Fructose-bisphosphate aldolase (aldolase), Gallus gallus

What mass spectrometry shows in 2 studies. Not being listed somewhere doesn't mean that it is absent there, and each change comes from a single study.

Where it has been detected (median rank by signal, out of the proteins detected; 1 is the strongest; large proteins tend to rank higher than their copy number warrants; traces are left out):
- breast muscle | rank 25 of 1300 (1 study)
- chondrogenic micromass culture | rank 1200 of 5900 (1 study)

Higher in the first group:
- day 6 vs day 1 of chondrogenic culture, in chondrogenic micromass cultures from chicken embryonic limb bud chondroprogenitor cells: 1.7-fold (n=3)